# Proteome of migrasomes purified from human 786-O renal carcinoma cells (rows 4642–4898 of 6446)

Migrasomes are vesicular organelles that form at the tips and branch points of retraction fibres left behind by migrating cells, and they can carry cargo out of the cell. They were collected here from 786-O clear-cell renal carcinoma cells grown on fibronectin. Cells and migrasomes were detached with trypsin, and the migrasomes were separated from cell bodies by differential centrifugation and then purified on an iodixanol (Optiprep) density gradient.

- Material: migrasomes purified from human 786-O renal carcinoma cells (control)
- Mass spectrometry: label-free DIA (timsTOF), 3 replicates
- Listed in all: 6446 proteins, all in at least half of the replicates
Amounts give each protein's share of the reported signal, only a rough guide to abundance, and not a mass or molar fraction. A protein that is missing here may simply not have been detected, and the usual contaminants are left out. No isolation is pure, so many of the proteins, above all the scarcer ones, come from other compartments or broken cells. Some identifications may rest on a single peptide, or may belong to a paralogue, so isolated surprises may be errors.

| Gene | Name | Share (ppm) | Detected in | Usual location |
| --- | --- | --- | --- | --- |
| MITD1 | MIT domain-containing protein 1 | 20 | 3/3 | late endosome membrane and midbody |
| AAAS | Aladin | 20 | 3/3 | nucleus and nuclear pore complex |
| WDR3 | WD repeat-containing protein 3 | 20 | 3/3 | nucleus and nucleolus |
| CHMP7 | Charged multivesicular body protein 7 | 20 | 3/3 | cytoplasm and nucleus |
| ASCC2 | Activating signal cointegrator 1 complex subunit 2 | 20 | 3/3 | nucleus |
| RPL38 | Large ribosomal subunit protein eL38 | 20 | 3/3 | cytoplasm |
| NDUFV3 | NADH dehydrogenase [ubiquinone] flavoprotein 3, mitochondrial | 20 | 3/3 | mitochondrion |
| VMA22 | Vacuolar ATPase assembly protein VMA22 | 20 | 3/3 | endosome and lysosome |
| TLR9 | Toll-like receptor 9 | 20 | 3/3 | endoplasmic reticulum and early endosome membrane |
| NUBP1 | Cytosolic Fe-S cluster assembly factor NUBP1 | 20 | 3/3 | cytoplasm and nucleus |
| SNX2 | Sorting nexin-2 | 20 | 3/3 | early endosome membrane and cell projection |
| PRKAB2 | 5'-AMP-activated protein kinase subunit beta-2 | 20 | 3/3 |  |
| SETDB1 | Histone-lysine N-methyltransferase SETDB1 | 20 | 3/3 | nucleus and cytoplasm |
| DNAJC17 | DnaJ homolog subfamily C member 17 | 20 | 3/3 | cytoplasm and nucleus |
| TXNDC16 | Thioredoxin domain-containing protein 16 | 20 | 3/3 | secreted and endoplasmic reticulum |
| CLCN6 | H(+)/Cl(-) exchange transporter 6 | 20 | 3/3 | late endosome membrane |
| DEPDC1B | DEP domain-containing protein 1B | 20 | 3/3 |  |
| COMMD1 | COMM domain-containing protein 1 | 20 | 3/3 | nucleus and cytoplasm |
| PIGB | GPI alpha-1,2-mannosyltransferase 3 | 20 | 3/3 | endoplasmic reticulum |
| SNRPE | Small nuclear ribonucleoprotein E | 20 | 3/3 | cytoplasm and cytosol |
| ATF6B | Cyclic AMP-dependent transcription factor ATF-6 beta | 20 | 3/3 | endoplasmic reticulum and nucleus |
| CENPB | Major centromere autoantigen B | 20 | 3/3 | nucleus and chromosome |
| SPOCK1 | Testican-1 | 20 | 3/3 | secreted and extracellular space |
| ABCA2 | ATP-binding cassette sub-family A member 2 | 20 | 3/3 | endosome membrane and lysosome |
| TBC1D24 | TBC1 domain family member 24 | 20 | 3/3 | cell membrane and cytoplasm |
| GJB2 | Gap junction beta-2 protein | 20 | 3/3 | cell membrane and cell junction |
| GTF2E2 | Transcription initiation factor IIE subunit beta | 20 | 3/3 | nucleus |
| MKLN1 | Muskelin | 20 | 3/3 | cytoplasm and cytosol |
| SLC25A19 | Mitochondrial thiamine pyrophosphate carrier | 20 | 3/3 | mitochondrion |
| DOLK | Dolichol kinase | 20 | 3/3 | endoplasmic reticulum |
| PEX12 | Peroxisome assembly protein 12 | 20 | 3/3 | peroxisome |
| CHM | Rab proteins geranylgeranyltransferase component A 1 | 20 | 3/3 | cytoplasm and cytosol |
| TEP1 | Telomerase protein component 1 | 20 | 3/3 | nucleus and chromosome |
| SNX27 | Sorting nexin-27 | 20 | 3/3 | early endosome membrane and cytoplasm |
| ADCY9 | Adenylate cyclase type 9 | 20 | 3/3 | cell membrane |
| URB1 | Nucleolar pre-ribosomal-associated protein 1 | 20 | 3/3 | nucleus and nucleolus |
| ASAH1 | Acid ceramidase | 20 | 3/3 | lysosome and secreted |
| DGAT1 | Diacylglycerol O-acyltransferase 1 | 20 | 3/3 | endoplasmic reticulum |
| SCAI | Protein SCAI | 20 | 3/3 | membrane and nucleus |
| DDHD1 | Phospholipase DDHD1 | 20 | 3/3 | cytoplasm |
| TANK | TRAF family member-associated NF-kappa-B activator | 20 | 3/3 | cytoplasm |
| SLC39A1 | Zinc transporter ZIP1 | 20 | 3/3 | cell membrane and endoplasmic reticulum |
| SMU1 | WD40 repeat-containing protein SMU1 | 20 | 3/3 | cytoplasm and nucleus |
| LRSAM1 | E3 ubiquitin-protein ligase LRSAM1 | 20 | 3/3 | cytoplasm |
| TRIM56 | E3 ubiquitin-protein ligase TRIM56 | 20 | 3/3 | cytoplasm |
| KBTBD4 | Kelch repeat and BTB domain-containing protein 4 | 20 | 3/3 |  |
| USP6NL | USP6 N-terminal-like protein | 20 | 3/3 | Golgi and cytoplasmic vesicle |
| PLPP1 | Phospholipid phosphatase 1 | 20 | 2/3 | cell membrane and apical cell membrane |
| FIBCD1 | Fibrinogen C domain-containing protein 1 | 20 | 3/3 | membrane |
| STK3 | Serine/threonine-protein kinase 3 | 20 | 3/3 | cytoplasm and nucleus |
| TRAPPC8 | Trafficking protein particle complex subunit 8 | 20 | 3/3 | Golgi |
| RPL24 | Large ribosomal subunit protein eL24 | 20 | 3/3 | cytoplasm |
| WDR5 | WD repeat-containing protein 5 | 20 | 3/3 | nucleus |
| LRP6 | Low-density lipoprotein receptor-related protein 6 | 20 | 3/3 | cell membrane and endoplasmic reticulum |
| CAVIN3 | Caveolae-associated protein 3 | 20 | 3/3 | cytoplasm and membrane |
| MRTFB | Myocardin-related transcription factor B | 20 | 3/3 | nucleus |
| MAP3K2 | Mitogen-activated protein kinase kinase kinase 2 | 20 | 3/3 | cytoplasm and nucleus |
| NEMP1 | Nuclear envelope integral membrane protein 1 | 20 | 3/3 | nucleus |
| GNB1L | Guanine nucleotide-binding protein subunit beta-like protein 1 | 20 | 3/3 | cytoplasm and nucleus |
| MTMR10 | Myotubularin-related protein 10 | 20 | 3/3 |  |
| SON | Protein SON | 20 | 3/3 | nucleus |
| ABHD3 | Phospholipase ABHD3 | 20 | 3/3 | membrane |
| TOP3A | DNA topoisomerase 3-alpha | 20 | 3/3 | mitochondrion |
| ALG14 | UDP-N-acetylglucosamine transferase subunit ALG14 | 20 | 3/3 | endoplasmic reticulum |
| OSBPL6 | Oxysterol-binding protein-related protein 6 | 20 | 3/3 | cytoplasm and cytosol |
| PEX6 | Peroxisomal ATPase PEX6 | 20 | 3/3 | cytoplasm and cytosol |
| POLR1B | DNA-directed RNA polymerase I subunit RPA2 | 20 | 3/3 | nucleus and nucleolus |
| CINP | Cyclin-dependent kinase 2-interacting protein | 20 | 3/3 | nucleus |
| RABL2A | Rab-like protein 2A | 20 | 3/3 |  |
| RASSF8 | Ras association domain-containing protein 8 | 20 | 3/3 |  |
| WHR1 | Winged helix repair factor 1 | 20 | 3/3 | nucleus and cytoplasm |
| PIGC | Phosphatidylinositol N-acetylglucosaminyltransferase subunit C | 20 | 3/3 | endoplasmic reticulum |
| PLXDC2 | Plexin domain-containing protein 2 | 20 | 3/3 | membrane |
| SEPHS1 | Selenide, water dikinase 1 | 19 | 3/3 | cell membrane and nucleus |
| ST3GAL6 | Type 2 lactosamine alpha-2,3-sialyltransferase | 19 | 3/3 | Golgi |
| ORC2 | Origin recognition complex subunit 2 | 19 | 3/3 | nucleus |
| TLR3 | Toll-like receptor 3 | 19 | 3/3 | endoplasmic reticulum and endosome membrane |
| PAX8 | Paired box protein Pax-8 | 19 | 3/3 | nucleus |
| BIRC6 | Dual E2 ubiquitin-conjugating enzyme/E3 ubiquitin-protein ligase BIRC6 | 19 | 3/3 | Golgi and endosome |
| TRAPPC2/TRAPPC2B | Trafficking protein particle complex subunit 2 | 19 | 3/3 | cytoplasm and perinuclear region |
| CDR2L | Cerebellar degeneration-related protein 2-like | 19 | 3/3 |  |
| CDK18 | Cyclin-dependent kinase 18 | 19 | 3/3 |  |
| CCND1 | G1/S-specific cyclin-D1 | 19 | 3/3 | nucleus and cytoplasm |
| MTFMT | Methionyl-tRNA formyltransferase, mitochondrial | 19 | 3/3 | mitochondrion |
| STARD13 | StAR-related lipid transfer protein 13 | 19 | 3/3 | cytoplasm and membrane |
| DIRAS3 | GTP-binding protein Di-Ras3 | 19 | 3/3 | cell membrane |
| MAK16 | Protein MAK16 homolog | 19 | 3/3 | nucleus and nucleolus |
| ANKLE2 | Ankyrin repeat and LEM domain-containing protein 2 | 19 | 3/3 | endoplasmic reticulum |
| POLR2A | DNA-directed RNA polymerase II subunit RPB1 | 19 | 3/3 | nucleus and cytoplasm |
| STXBP5 | Syntaxin-binding protein 5 | 19 | 3/3 | cytoplasm and cell membrane |
| RIC8B | Chaperone Ric-8B | 19 | 3/3 | cytoplasm and cell cortex |
| HMOX1 | Heme oxygenase 1 | 19 | 3/3 | endoplasmic reticulum |
| LDLRAP1 | Low density lipoprotein receptor adapter protein 1 | 19 | 3/3 | cytoplasm |
| APIP | Methylthioribulose-1-phosphate dehydratase | 19 | 3/3 | cytoplasm |
| ALDH16A1 | Aldehyde dehydrogenase family 16 member A1 | 19 | 3/3 |  |
| DDX42 | ATP-dependent RNA helicase DDX42 | 19 | 3/3 | cytoplasm and nucleus |
| MAD2L1 | Mitotic spindle assembly checkpoint protein MAD2A | 19 | 3/3 | nucleus and chromosome |
| STX17 | Syntaxin-17 | 19 | 3/3 | endoplasmic reticulum and smooth endoplasmic reticulum membrane |
| PKN3 | Serine/threonine-protein kinase N3 | 19 | 3/3 | nucleus and cytoplasm |
| F8A1 | 40-kDa huntingtin-associated protein | 19 | 3/3 | cytoplasm and nucleus |
| LRCH4 | Leucine-rich repeat and calponin homology domain-containing protein 4 | 19 | 3/3 | cell membrane |
| GPKOW | G-patch domain and KOW motifs-containing protein | 19 | 3/3 | nucleus |
| SMYD3 | Histone-lysine N-methyltransferase SMYD3 | 19 | 3/3 | cytoplasm and nucleus |
| ABCD1 | ATP-binding cassette sub-family D member 1 | 19 | 3/3 | peroxisome and mitochondrion |
| KIAA1217 | Sickle tail protein homolog | 19 | 3/3 | cytoplasm and cytoskeleton |
| URI1 | Unconventional prefoldin RPB5 interactor 1 | 19 | 3/3 | nucleus and cytoplasm |
| PNPLA2 | Patatin-like phospholipase domain-containing protein 2 | 19 | 3/3 | lipid droplet and cell membrane |
| CCNYL1 | Cyclin-Y-like protein 1 | 19 | 3/3 | cell membrane |
| TMCC1 | Transmembrane and coiled-coil domains protein 1 | 19 | 3/3 | endoplasmic reticulum |
| PSMD8 | 26S proteasome non-ATPase regulatory subunit 8 | 19 | 3/3 |  |
| TMEM132A | Transmembrane protein 132A | 19 | 3/3 | Golgi and endoplasmic reticulum |
| EXD2 | Exonuclease 3'-5' domain-containing protein 2 | 19 | 3/3 | mitochondrion and nucleus |
| CYBA | Cytochrome b-245 light chain | 19 | 3/3 | cell membrane |
| THG1L | Probable tRNA(His) guanylyltransferase | 19 | 3/3 | cytoplasm and mitochondrion |
| DPH5 | Diphthine methyl ester synthase | 19 | 3/3 |  |
| SPHK1 | Sphingosine kinase 1 | 19 | 3/3 | cytoplasm and nucleus |
| SMURF1 | E3 ubiquitin-protein ligase SMURF1 | 19 | 3/3 | cytoplasm and cell membrane |
| CCAR1 | Cell division cycle and apoptosis regulator protein 1 | 19 | 3/3 | cytoplasm and perinuclear region |
| TRIM38 | E3 ubiquitin-protein ligase TRIM38 | 19 | 3/3 | cytoplasm |
| RP9 | Retinitis pigmentosa 9 protein | 19 | 2/3 | nucleus |
| STRIP1 | Striatin-interacting protein 1 | 19 | 3/3 | cytoplasm |
| METTL17 | Ribosome assembly protein METTL17, mitochondrial | 19 | 3/3 | mitochondrion |
| DAGLB | Diacylglycerol lipase-beta | 19 | 3/3 | cell membrane |
| ANKS6 | Ankyrin repeat and SAM domain-containing protein 6 | 19 | 3/3 | cell projection and cilium |
| CTPS2 | CTP synthase 2 | 19 | 3/3 |  |
| GATC | Glutamyl-tRNA(Gln) amidotransferase subunit C, mitochondrial | 19 | 3/3 | mitochondrion |
| SYTL2 | Synaptotagmin-like protein 2 | 19 | 3/3 | cytoplasm and cell membrane |
| UBE2L6 | Ubiquitin/ISG15-conjugating enzyme E2 L6 | 19 | 3/3 |  |
| TSC22D2 | TSC22 domain family protein 2 | 19 | 3/3 |  |
| TOM1L1 | TOM1-like protein 1 | 19 | 3/3 | Golgi and endosome membrane |
| DGLUCY | D-glutamate cyclase, mitochondrial | 19 | 3/3 | mitochondrion |
| TRAPPC10 | Trafficking protein particle complex subunit 10 | 19 | 3/3 | Golgi |
| SMURF2 | E3 ubiquitin-protein ligase SMURF2 | 19 | 3/3 | nucleus and cytoplasm |
| PPP2R5B | Serine/threonine-protein phosphatase 2A 56 kDa regulatory subunit beta isoform | 19 | 3/3 | cytoplasm |
| HS1BP3 | HCLS1-binding protein 3 | 19 | 3/3 |  |
| TMBIM1 | Protein lifeguard 3 | 19 | 3/3 | membrane and lysosome |
| LYSMD3 | LysM and putative peptidoglycan-binding domain-containing protein 3 | 19 | 3/3 | cell membrane and Golgi |
| POLD1 | DNA polymerase delta catalytic subunit | 19 | 3/3 | nucleus |
| HEBP2 | Heme-binding protein 2 | 19 | 3/3 | cytoplasm and mitochondrion |
| NUFIP2 | FMR1-interacting protein NUFIP2 | 19 | 3/3 | nucleus and cytoplasm |
| MRTFA | Myocardin-related transcription factor A | 19 | 3/3 | cytoplasm and nucleus |
| MPP2 | MAGUK p55 subfamily member 2 | 19 | 3/3 | cytoplasm and cytoskeleton |
| HECTD3 | E3 ubiquitin-protein ligase HECTD3 | 19 | 3/3 | cytoplasm and perinuclear region |
| NHSL3 | NHS-like protein 3 | 19 | 3/3 |  |
| CTBP2 | C-terminal-binding protein 2 | 19 | 3/3 | nucleus and synapse |
| DLGAP4 | Disks large-associated protein 4 | 19 | 3/3 | membrane |
| ANXA8/ANXA8L1 | Annexin A8 | 19 | 3/3 |  |
| UBXN7 | UBX domain-containing protein 7 | 19 | 3/3 | nucleus |
| DHRS1 | Dehydrogenase/reductase SDR family member 1 | 19 | 3/3 | endoplasmic reticulum |
| NDOR1 | NADPH-dependent diflavin oxidoreductase 1 | 19 | 3/3 | cytoplasm and perinuclear region |
| SLC25A44 | Solute carrier family 25 member 44 | 19 | 3/3 | mitochondrion |
| THOC6 | THO complex subunit 6 | 19 | 3/3 | nucleus |
| SAP18 | Histone deacetylase complex subunit SAP18 | 19 | 3/3 | nucleus and cytoplasm |
| USP43 | Ubiquitin carboxyl-terminal hydrolase 43 | 19 | 3/3 |  |
| DCPS | m7GpppX diphosphatase | 19 | 3/3 | cytoplasm and nucleus |
| PAPLN | Papilin | 19 | 3/3 | secreted |
| FCHSD2 | F-BAR and double SH3 domains protein 2 | 19 | 3/3 | cytoplasm and cell junction |
| HERC2 | E3 ubiquitin-protein ligase HERC2 | 19 | 3/3 | cytoplasm and cytoskeleton |
| NOC3L | Nucleolar complex protein 3 homolog | 19 | 3/3 | nucleus and nucleolus |
| UAP1L1 | UDP-N-acetylhexosamine pyrophosphorylase-like protein 1 | 19 | 3/3 |  |
| NUDT4B/NUDT10/NUDT11/… | Diphosphoinositol polyphosphate phosphohydrolase NUDT4B | 19 | 3/3 | cytoplasm |
| PDP2 | [Pyruvate dehydrogenase [acetyl-transferring]]-phosphatase 2, mitochondrial | 19 | 3/3 | mitochondrion |
| TMEM147 | BOS complex subunit TMEM147 | 19 | 3/3 | endoplasmic reticulum and nucleus |
| POMGNT1 | Protein O-linked-mannose beta-1,2-N-acetylglucosaminyltransferase 1 | 19 | 3/3 | Golgi |
| GALNT4 | Polypeptide N-acetylgalactosaminyltransferase 4 | 19 | 3/3 | Golgi |
| DNAJC8 | DnaJ homolog subfamily C member 8 | 18 | 3/3 | nucleus |
| NHP2 | H/ACA ribonucleoprotein complex subunit 2 | 18 | 3/3 | nucleus and nucleolus |
| TRMT1L | tRNA (guanine(27)-N(2))-dimethyltransferase | 18 | 3/3 | nucleus and nucleolus |
| MT-CO1 | Cytochrome c oxidase subunit 1 | 18 | 3/3 | mitochondrion |
| CDC23 | Cell division cycle protein 23 homolog | 18 | 3/3 |  |
| TSEN15 | tRNA-splicing endonuclease subunit Sen15 | 18 | 3/3 | nucleus and nucleolus |
| KIF1C | Kinesin-like protein KIF1C | 18 | 3/3 | cytoplasm and cytoskeleton |
| TRAPPC6B | Trafficking protein particle complex subunit 6B | 18 | 3/3 | Golgi and endoplasmic reticulum |
| AGAP3 | Arf-GAP with GTPase, ANK repeat and PH domain-containing protein 3 | 18 | 3/3 | cytoplasm |
| FADS3 | Fatty acid desaturase 3 | 18 | 3/3 | endoplasmic reticulum |
| SMPD2 | Sphingomyelin phosphodiesterase 2 | 18 | 3/3 | cell membrane |
| MFAP3 | Microfibril-associated glycoprotein 3 | 18 | 3/3 | cell membrane |
| ARSD | Arylsulfatase D | 18 | 3/3 | lysosome |
| DNAJC21 | DnaJ homolog subfamily C member 21 | 18 | 3/3 | cytoplasm and nucleus |
| SNF8 | Vacuolar-sorting protein SNF8 | 18 | 3/3 | cytoplasm and endosome membrane |
| SLC4A10 | Sodium-driven chloride bicarbonate exchanger | 18 | 3/3 | basolateral cell membrane and apical cell membrane |
| ABHD18 | Protein ABHD18 | 18 | 3/3 | secreted |
| CDKL5 | Cyclin-dependent kinase-like 5 | 18 | 3/3 | nucleus and cytoplasm |
| SHKBP1 | SH3KBP1-binding protein 1 | 18 | 3/3 | lysosome |
| FREM2 | FRAS1-related extracellular matrix protein 2 | 18 | 3/3 | cell membrane |
| CIRBP | Cold-inducible RNA-binding protein | 18 | 3/3 | nucleus and nucleoplasm |
| DNM1 | Dynamin-1 | 18 | 3/3 | cell membrane and membrane |
| DCUN1D5 | DCN1-like protein 5 | 18 | 3/3 | nucleus and cytoplasm |
| NIFK | MKI67 FHA domain-interacting nucleolar phosphoprotein | 18 | 3/3 | nucleus and nucleolus |
| ASPHD2 | Aspartate beta-hydroxylase domain-containing protein 2 | 18 | 3/3 | membrane |
| LAMA2 | Laminin subunit alpha-2 | 18 | 3/3 | secreted and extracellular space |
| RIDA | 2-iminobutanoate/2-iminopropanoate deaminase | 18 | 3/3 | cytoplasm and nucleus |
| ARL6 | ADP-ribosylation factor-like protein 6 | 18 | 3/3 | cell projection and cilium membrane |
| RBPJ | Recombining binding protein suppressor of hairless | 18 | 3/3 | nucleus and cytoplasm |
| ZFR | Zinc finger RNA-binding protein | 18 | 3/3 | nucleus and cytoplasm |
| GID8 | Glucose-induced degradation protein 8 homolog | 18 | 3/3 | cytoplasm and nucleus |
| HACD1 | Very-long-chain (3R)-3-hydroxyacyl-CoA dehydratase 1 | 18 | 3/3 | endoplasmic reticulum |
| ALDH1A3 | Retinaldehyde dehydrogenase 3 | 18 | 3/3 | cytoplasm |
| ZNFX1 | NFX1-type zinc finger-containing protein 1 | 18 | 3/3 | mitochondrion and cytoplasm |
| LYPLAL1 | Lysophospholipase-like protein 1 | 18 | 3/3 | cytoplasm and cytosol |
| TMEM178B | Transmembrane protein 178B | 18 | 3/3 | membrane |
| CREB3L2 | Cyclic AMP-responsive element-binding protein 3-like protein 2 | 18 | 3/3 | endoplasmic reticulum and nucleus |
| ARHGAP21 | Rho GTPase-activating protein 21 | 18 | 3/3 | Golgi and cell junction |
| SH2B1 | SH2B adapter protein 1 | 18 | 3/3 | cytoplasm and membrane |
| SCAP | Sterol regulatory element-binding protein cleavage-activating protein | 18 | 3/3 | endoplasmic reticulum and Golgi |
| SMG9 | Nonsense-mediated mRNA decay factor SMG9 | 18 | 3/3 |  |
| TMEM87B | Transmembrane protein 87B | 18 | 3/3 | Golgi |
| DNAJB14 | DnaJ homolog subfamily B member 14 | 18 | 3/3 | endoplasmic reticulum and nucleus |
| ALS2 | Alsin | 18 | 3/3 |  |
| ITPRIP | Inositol 1,4,5-trisphosphate receptor-interacting protein | 18 | 3/3 | cell membrane and nucleus |
| CHRAC1 | Chromatin accessibility complex protein 1 | 18 | 3/3 | nucleus |
| NIPSNAP3A | Protein NipSnap homolog 3A | 18 | 3/3 | cytoplasm and cytosol |
| ZFYVE16 | Zinc finger FYVE domain-containing protein 16 | 18 | 3/3 | cytoplasm and early endosome membrane |
| ZC3HAV1L | Zinc finger CCCH-type antiviral protein 1-like | 18 | 3/3 |  |
| EIF4G3 | Eukaryotic translation initiation factor 4 gamma 3 | 18 | 3/3 |  |
| EDEM1 | ER degradation-enhancing alpha-mannosidase-like protein 1 | 18 | 3/3 | endoplasmic reticulum |
| TRIP4 | Activating signal cointegrator 1 | 18 | 3/3 | nucleus and cytoplasm |
| SLC11A2 | Natural resistance-associated macrophage protein 2 | 18 | 3/3 | early endosome membrane and apical cell membrane |
| HIF1AN | Hypoxia-inducible factor 1-alpha inhibitor | 18 | 3/3 | nucleus and cytoplasm |
| LCMT2 | tRNA wybutosine-synthesizing protein 4 | 18 | 3/3 |  |
| CWF19L1 | CWF19-like protein 1 | 18 | 3/3 |  |
| POLR3A | DNA-directed RNA polymerase III subunit RPC1 | 18 | 3/3 | nucleus and cytoplasm |
| ITFG1 | T-cell immunomodulatory protein | 18 | 3/3 | secreted and membrane |
| PRRC2C | Protein PRRC2C | 18 | 3/3 | cytoplasm and stress granule |
| RB1 | Retinoblastoma-associated protein | 18 | 3/3 | nucleus and cytoplasm |
| ENDOG | Endonuclease G, mitochondrial | 18 | 3/3 | mitochondrion |
| TGFBRAP1 | Transforming growth factor-beta receptor-associated protein 1 | 18 | 3/3 | cytoplasm and early endosome |
| SNX30 | Sorting nexin-30 | 18 | 3/3 | early endosome membrane |
| CAPN15 | Calpain-15 | 18 | 3/3 |  |
| PRR11 | Proline-rich protein 11 | 18 | 3/3 | cytoplasm and nucleus |
| ZSWIM8 | Zinc finger SWIM domain-containing protein 8 | 18 | 3/3 | cytoplasm and cytosol |
| LIPT1 | Lipoyl amidotransferase LIPT1, mitochondrial | 18 | 3/3 | mitochondrion |
| CYRIA | CYFIP-related Rac1 interactor A | 18 | 3/3 | membrane |
| NCKIPSD | NCK-interacting protein with SH3 domain | 18 | 3/3 | nucleus |
| COG5 | Conserved oligomeric Golgi complex subunit 5 | 18 | 3/3 | cytoplasm and cytosol |
| TTF2 | Transcription termination factor 2 | 18 | 3/3 | cytoplasm and nucleus |
| FBXL12 | F-box/LRR-repeat protein 12 | 18 | 3/3 |  |
| IGFALS | Insulin-like growth factor-binding protein complex acid labile subunit | 18 | 3/3 | secreted and extracellular space |
| PLSCR4 | Phospholipid scramblase 4 | 18 | 3/3 | cell membrane and nucleus |
| BMP2KL | Putative BMP-2-inducible kinase-like protein | 18 | 3/3 |  |
| SKA2 | Spindle and kinetochore-associated protein 2 | 18 | 3/3 | cytoplasm and cytoskeleton |
| NFIX | Nuclear factor 1 X-type | 18 | 3/3 | nucleus |
| NTAQ1 | Protein N-terminal glutamine amidohydrolase | 18 | 3/3 | cytoplasm and cytosol |
| RASSF7 | Ras association domain-containing protein 7 | 18 | 3/3 | cytoplasm and cytoskeleton |
| AFG2B | ATPase family gene 2 protein homolog B | 18 | 3/3 | cytoplasm and cytoskeleton |
| ELOA | Elongin-A | 18 | 3/3 | nucleus |
| CBX5 | Chromobox protein homolog 5 | 18 | 3/3 | nucleus and chromosome |
| FAM114A2 | Protein FAM114A2 | 18 | 3/3 |  |
| CREG1 | Protein CREG1 | 18 | 3/3 | secreted |
| CCDC13 | Coiled-coil domain-containing protein 13 | 18 | 3/3 | cytoplasm and cytoskeleton |
| CRACR2A | EF-hand calcium-binding domain-containing protein 4B | 18 | 3/3 | cytoplasm and cytoskeleton |
| ABLIM1 | Actin-binding LIM protein 1 | 18 | 3/3 | cytoplasm and cytoskeleton |
| MOB4 | MOB-like protein phocein | 18 | 3/3 | cytoplasm and perinuclear region |
| RBM12 | RNA-binding protein 12 | 18 | 3/3 | nucleus |
| SENP1 | Sentrin-specific protease 1 | 18 | 3/3 | nucleus and cytoplasm |
| HRG | Histidine-rich glycoprotein | 18 | 3/3 | secreted |
| EPB41L4B | Band 4.1-like protein 4B | 18 | 3/3 | cytoplasm and cell junction |